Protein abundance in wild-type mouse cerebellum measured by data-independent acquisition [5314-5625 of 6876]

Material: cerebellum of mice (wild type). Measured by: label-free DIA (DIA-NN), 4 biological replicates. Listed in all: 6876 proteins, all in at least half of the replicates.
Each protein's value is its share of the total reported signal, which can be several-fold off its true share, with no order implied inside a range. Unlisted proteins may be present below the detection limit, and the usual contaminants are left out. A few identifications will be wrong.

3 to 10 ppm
symbol,name
Abca3,Phospholipid-transporting ATPase ABCA3
Abcd1,ATP-binding cassette sub-family D member 1
Adam9,Disintegrin and metalloproteinase domain-containing protein 9
Adck5,Uncharacterized aarF domain-containing protein kinase 5
Adcy5,Adenylate cyclase type 5
Adgrl2,Adhesion G protein-coupled receptor L2
Akap8l,A-kinase anchor protein 8-like
Alg9,"Alpha-1,2-mannosyltransferase ALG9"
Alpl,"Alkaline phosphatase, tissue-nonspecific isozyme"
Ankle2,Ankyrin repeat and LEM domain-containing protein 2
Ankrd50,Ankyrin repeat domain 50
Ap4s1,AP-4 complex subunit sigma-1
Arb2a,Cotranscriptional regulator ARB2A
Arhgap17,Rho GTPase-activating protein 17
Arhgdib,Rho GDP-dissociation inhibitor 2
Arhgef40,Rho guanine nucleotide exchange factor 40
Arl13b,ADP-ribosylation factor-like protein 13B
Asb6,Ankyrin repeat and SOCS box protein 6
Atrn,Attractin
Azi2,5-azacytidine-induced protein 2
Bend6,BEN domain-containing protein 6
Bmi1,Polycomb complex protein BMI-1
Brat1,Integrator complex assembly factor BRAT1
Brd1,Bromodomain-containing protein 1
Bud13,BUD13 homolog
C1qtnf4,Complement C1q tumor necrosis factor-related protein 4
Capg,Macrophage-capping protein
Carnmt1,Carnosine N-methyltransferase
Cast,Calpastatin
Cbl,E3 ubiquitin-protein ligase CBL
Cc2d1b,Coiled-coil and C2 domain-containing protein 1B
Ccdc120,Coiled-coil domain-containing protein 120
Cd2ap,CD2-associated protein
Cdc27,Cell division cycle protein 27 homolog
Cdh10,Cadherin-10
Cdh11,Cadherin-11
Cdk7,Cyclin-dependent kinase 7
Cdyl2,Chromodomain Y-like protein 2
Cetn3,Centrin-3
Clp1,Polyribonucleotide 5'-hydroxyl-kinase Clp1
Clptm1l,Lipid scramblase CLPTM1L
Cog2,Conserved oligomeric Golgi complex subunit 2
Colgalt1,Procollagen galactosyltransferase 1
Commd1,COMM domain-containing protein 1
Cox20,"Cytochrome c oxidase assembly protein COX20, mitochondrial"
Cpeb2,Cytoplasmic polyadenylation element-binding protein 2
Crnkl1,Crooked neck-like protein 1
Crtc2,CREB-regulated transcription coactivator 2
Ctc1,CST complex subunit CTC1
Ctdnep1,CTD nuclear envelope phosphatase 1
Ctif,CBP80/20-dependent translation initiation factor
Ctso,Cathepsin O
Cxxc1,CXXC-type zinc finger protein 1
Cyp27a1,"Sterol 26-hydroxylase, mitochondrial"
Dcaf11,DDB1- and CUL4-associated factor 11
Dcun1d5,DCN1-like protein 5
Dcxr,L-xylulose reductase
Ddx41,Probable ATP-dependent RNA helicase DDX41
Ddx56,Probable ATP-dependent RNA helicase DDX56
Dennd2a,DENN domain-containing protein 2A
Dennd6a,Protein DENND6A
Dop1a,Protein DOP1A
Dstyk,Dual serine/threonine and tyrosine protein kinase
Ebna1bp2,Probable rRNA-processing protein EBP2
Ece1,Endothelin-converting enzyme 1
Eed,Polycomb protein EED
Eif2ak2,"Interferon-induced, double-stranded RNA-activated protein kinase"
Elapor2,Endosome/lysosome-associated apoptosis and autophagy regulator family member 2
En2,Homeobox protein engrailed-2
Engase,Cytosolic endo-beta-N-acetylglucosaminidase
Enpp5,Ectonucleotide pyrophosphatase/phosphodiesterase family member 5
Entpd6,Ectonucleoside triphosphate diphosphohydrolase 6
Ep400,E1A-binding protein p400
Epc2,Enhancer of polycomb homolog 2
Epg5,Ectopic P granules protein 5 homolog
Ercc1,DNA excision repair protein ERCC-1
Ergic2,Endoplasmic reticulum-Golgi intermediate compartment protein 2
Exosc1,Exosome complex component CSL4
Exosc2,Exosome complex component RRP4
Fam110b,Protein FAM110B
Fam151b,Protein FAM151B
Fam50a,Protein FAM50A
Fer,Tyrosine-protein kinase Fer
Fiz1,Flt3-interacting zinc finger protein 1
Fnbp4,Formin-binding protein 4
Fpgt,Fucose-1-phosphate guanylyltransferase
Fundc1,FUN14 domain-containing protein 1
Fyco1,FYVE and coiled-coil domain-containing protein 1
Gab2,GRB2-associated-binding protein 2
Gca,Grancalcin
Gjc2,Gap junction gamma-2 protein
Gle1,mRNA export factor GLE1
Gmeb1,Glucocorticoid modulatory element-binding protein 1
Golm1,Golgi membrane protein 1
Golph3l,Golgi phosphoprotein 3-like
Gpalpp1,GPALPP motifs-containing protein 1
Gpatch8,G patch domain-containing protein 8
Gpld1,Phosphatidylinositol-glycan-specific phospholipase D
Gprc5c,G-protein coupled receptor family C group 5 member C
Gtf2h4,General transcription factor IIH subunit 4
Guf1,"Translation factor Guf1, mitochondrial"
Hdac3,Histone deacetylase 3
Hdac5,Histone deacetylase 5
Hebp2,Heme-binding protein 2
Hgh1,Protein HGH1 homolog
Hmgcr,3-hydroxy-3-methylglutaryl-coenzyme A reductase
Hook1,Protein Hook homolog 1
Hpx,Hemopexin
Igfbp7,Insulin-like growth factor-binding protein 7
Ikbkb,Inhibitor of nuclear factor kappa-B kinase subunit beta
Ikbkg,NF-kappa-B essential modulator
Il6st,Interleukin-6 receptor subunit beta
Impa2,Inositol monophosphatase 2
Impdh1,Inosine-5'-monophosphate dehydrogenase 1
Ing3,Inhibitor of growth protein 3
Ints1,Integrator complex subunit 1
Ints2,Integrator complex subunit 2
Ints6,Integrator complex subunit 6
Ints7,Integrator complex subunit 7
Ints8,Integrator complex subunit 8
Ints9,Integrator complex subunit 9
Ipo13,Importin-13
Iqcb1,IQ calmodulin-binding motif-containing protein 1
Ireb2,Iron-responsive element-binding protein 2
Itga7,Integrin alpha-7
Jakmip3,Janus kinase and microtubule-interacting protein 3
Jcad,Junctional cadherin 5-associated protein
Jund,Transcription factor JunD
Kank2,KN motif and ankyrin repeat domain-containing protein 2
Kctd3,BTB/POZ domain-containing protein KCTD3
Kdm5c,Lysine-specific demethylase 5C
Klf13,Krueppel-like factor 13
Ksr2,Kinase suppressor of Ras 2
Leo1,RNA polymerase-associated protein LEO1
Lgals8,Galectin-8
Limk1,LIM domain kinase 1
Lrfn1,Leucine-rich repeat and fibronectin type III domain-containing protein 1
Lrfn4,Leucine-rich repeat and fibronectin type-III domain-containing protein 4
Lrrc73,Gm88 protein
Lrrn1,Leucine-rich repeat neuronal protein 1
Lrrtm3,Leucine-rich repeat transmembrane neuronal protein 3
Ltn1,E3 ubiquitin-protein ligase listerin
Magi3,"Membrane-associated guanylate kinase, WW and PDZ domain-containing protein 3"
Map4k2,Mitogen-activated protein kinase kinase kinase kinase 2
Map4k3,Mitogen-activated protein kinase kinase kinase kinase 3
Mapk8ip1,C-Jun-amino-terminal kinase-interacting protein 1
Mapkap1,Target of rapamycin complex 2 subunit MAPKAP1
Mboat7,Membrane-bound acylglycerophosphatidylinositol O-acyltransferase MBOAT7
Mcc,Mutated in colorectal cancers
Mib1,E3 ubiquitin-protein ligase MIB1
Micall1,MICAL-like protein 1
Mrpl57,Large ribosomal subunit protein mL63
Mrps35,Small ribosomal subunit protein mS35
Mtcl2,Microtubule cross-linking factor 2
Mtr,Methionine synthase
Myrip,Rab effector MyRIP
Myt1l,Myelin transcription factor 1-like protein
Nanp,N-acylneuraminate-9-phosphatase
Ncor1,Nuclear receptor corepressor 1
Ncor2,Nuclear receptor corepressor 2
Neu1,Sialidase-1
Nf2,Merlin
Nfxl1,"Nuclear transcription factor, X-box-binding-like 1"
Nlgn1,Neuroligin-1
Nlgn4l,Neuroligin 4-like
Nol3,Nucleolar protein 3
Nrbf2,Nuclear receptor-binding factor 2
Nsd2,Histone-lysine N-methyltransferase NSD2
Ntpcr,Cancer-related nucleoside-triphosphatase homolog
Oscp1,Protein OSCP1
Ostc,Oligosaccharyltransferase complex subunit OSTC
Pank1,Pantothenate kinase 1
Pank2,"Pantothenate kinase 2, mitochondrial"
Panx2,Pannexin-2
Paox,Peroxisomal N(1)-acetyl-spermine/spermidine oxidase
Papss2,Bifunctional 3'-phosphoadenosine 5'-phosphosulfate synthase 2
Pard3,Partitioning defective 3 homolog
Pard6a,Partitioning defective 6 homolog alpha
Pcdh10,Protocadherin 10
Pcdh7,Protocadherin 7
Pcf11,Pre-mRNA cleavage complex 2 protein Pcf11
Pcm1,Pericentriolar material 1 protein
Pes1,Pescadillo homolog
Pex13,Peroxisomal membrane protein PEX13
Phlpp1,PH domain leucine-rich repeat-containing protein phosphatase 1
Phospho2,Pyridoxal phosphate phosphatase PHOSPHO2
Pigt,GPI-anchor transamidase component PIGT
Pigu,GPI-anchor transamidase component PIGU
Pik3r2,Phosphatidylinositol 3-kinase regulatory subunit beta
Pip4p2,"Type 2 phosphatidylinositol 4,5-bisphosphate 4-phosphatase"
Pla2g6,85/88 kDa calcium-independent phospholipase A2
Plcd3,"1-phosphatidylinositol 4,5-bisphosphate phosphodiesterase delta-3"
Plekhf2,Pleckstrin homology domain-containing family F member 2
Plekhh3,Pleckstrin homology domain-containing family H member 3
Plod1,"Procollagen-lysine,2-oxoglutarate 5-dioxygenase 1"
Plxdc2,Plexin domain-containing protein 2
Plxna3,Plexin-A3
Polg2,DNA polymerase subunit gamma-2
Ppdpf,Pancreatic progenitor cell differentiation and proliferation factor
Pphln1,Periphilin-1
Ppil3,Peptidyl-prolyl cis-trans isomerase-like 3
Ppip5k1,Inositol hexakisphosphate and diphosphoinositol-pentakisphosphate kinase 1
Ppip5k2,Inositol hexakisphosphate and diphosphoinositol-pentakisphosphate kinase 2
Ppm1l,Protein phosphatase 1L
Prkcz,Protein kinase C zeta type
Psd,PH and SEC7 domain-containing protein 1
Psen1,Presenilin-1
Ptgfrn,Prostaglandin F2 receptor negative regulator
Ptgr1,Prostaglandin reductase 1
Ptpn12,Tyrosine-protein phosphatase non-receptor type 12
Ptprf,Receptor-type tyrosine-protein phosphatase F
Pus7,Pseudouridylate synthase 7 homolog
Pxk,PX domain-containing protein kinase-like protein
Q8BGK9,Uncharacterized protein C3orf18 homolog
Q8R3Y5,Uncharacterized protein C19orf47 homolog
Q9D9H8,Mitochondrial protein C2orf69 homolog
Rab29,Ras-related protein Rab-7L1
Rap2c,Ras-related protein Rap-2c
Rassf2,Ras association domain-containing protein 2
Rb1cc1,RB1-inducible coiled-coil protein 1
Rbm12b2/Rbm12b1,RNA-binding protein 12B-B
Rell1,RELT-like protein 1
Rgma,Repulsive guidance molecule A
Rilpl1,RILP-like protein 1
Rnaset2a/Rnaset2b,Ribonuclease T2-A
Rnf170,E3 ubiquitin-protein ligase RNF170
Rps19bp1,Active regulator of SIRT1
Rps6ka4,Ribosomal protein S6 kinase alpha-4
Rrp12,RRP12-like protein
Rtkn,Rhotekin
Rundc3b,RUN domain-containing protein 3B
Rxrb,Retinoic acid receptor RXR-beta
Sap130,Histone deacetylase complex subunit SAP130
Sfxn4,Sideroflexin-4
Sh3bp1,SH3 domain-binding protein 1
Shisa8,Protein shisa-8
Sike1,Suppressor of IKBKE 1
Sin3b,Paired amphipathic helix protein Sin3b
Sipa1l1,Signal-induced proliferation-associated 1-like protein 1
Slain2,SLAIN motif-containing protein 2
Slc12a6,Solute carrier family 12 member 6
Slc25a13,"Electrogenic aspartate/glutamate antiporter SLC25A13, mitochondrial"
Slc25a17,Peroxisomal membrane protein PMP34
Slc35f6,Solute carrier family 35 member F6
Slc4a7,Sodium bicarbonate cotransporter 3
Slc7a11,Cystine/glutamate transporter
Slu7,Pre-mRNA-splicing factor SLU7
Smg1,Serine/threonine-protein kinase SMG1
Smg6,Telomerase-binding protein EST1A
Smg7,Nonsense-mediated mRNA decay factor SMG7
Smg9,Nonsense-mediated mRNA decay factor SMG9
Snx7,Sorting nexin-7
Spats2,Spermatogenesis-associated serine-rich protein 2
Spen,Msx2-interacting protein
Spock1,Testican-1
Sppl2a,Signal peptide peptidase-like 2A
Ssh2,Protein phosphatase Slingshot homolog 2
Stk10,Serine/threonine-protein kinase 10
Stn1,CST complex subunit STN1
Strada,STE20-related kinase adapter protein alpha
Stx18,Syntaxin-18
Sumf2,Inactive C-alpha-formylglycine-generating enzyme 2
Sun1,SUN domain-containing protein 1
Syne2,Nesprin-2
Tcf4,Transcription factor 4
Thoc7,THO complex subunit 7 homolog
Tm7sf2,Delta(14)-sterol reductase TM7SF2
Tmem145,Transmembrane protein 145
Tmem209,Transmembrane protein 209
Tmem222,Transmembrane protein 222
Tmem229a,Transmembrane protein 229A
Tmem41a,Transmembrane protein 41A
Tmem94,Transmembrane protein 94
Tmlhe,"Trimethyllysine dioxygenase, mitochondrial"
Tmsb15b2,Thymosin beta
Tnrc6b,Trinucleotide repeat-containing gene 6B protein
Toe1,Target of EGR1 protein 1
Tom1l1,TOM1-like protein 1
Trim62,E3 ubiquitin-protein ligase TRIM62
Trmt5,tRNA (guanine(37)-N(1))-methyltransferase
Trmt9b,Probable tRNA methyltransferase 9B
Trrap,Transformation/transcription domain-associated protein
Tsc22d2,TSC22 domain family protein 2
Tspyl5,Testis-specific Y-encoded-like protein 5
Tti1,TELO2-interacting protein 1 homolog
Ube2q1,Ubiquitin-conjugating enzyme E2 Q1
Ubr5,E3 ubiquitin-protein ligase UBR5
Uevld,Ubiquitin-conjugating enzyme E2 variant 3
Unc45a,Protein unc-45 homolog A
Unc5c,Netrin receptor UNC5C
Upf3b,UPF3 regulator of nonsense transcripts homolog B (yeast)
Usp11,Ubiquitin carboxyl-terminal hydrolase 11
Usp20,Ubiquitin carboxyl-terminal hydrolase 20
Usp22,Ubiquitin carboxyl-terminal hydrolase 22
Usp48,Ubiquitin carboxyl-terminal hydrolase 48
Vash1,Tubulinyl-Tyr carboxypeptidase 1
Vezt,Vezatin
Virma,Protein virilizer homolog
Vrk1,Serine/threonine-protein kinase VRK1
Wapl,Wings apart-like protein homolog
Wdr6,tRNA (34-2'-O)-methyltransferase regulator WDR6
Wwc1,Protein KIBRA
Wwp2,NEDD4-like E3 ubiquitin-protein ligase WWP2
Xiap,E3 ubiquitin-protein ligase XIAP
Xrcc4,DNA repair protein XRCC4
Xrcc6,X-ray repair cross-complementing protein 6
Yeats4,YEATS domain-containing protein 4
Zc3hc1,Zinc finger C3HC-type protein 1
Zeb2,Zinc finger E-box-binding homeobox 2
Znf280c,Zinc finger protein 280C
Znf281,Zinc finger protein 281
Zwint,Outer kinetochore KNL1 complex subunit ZWINT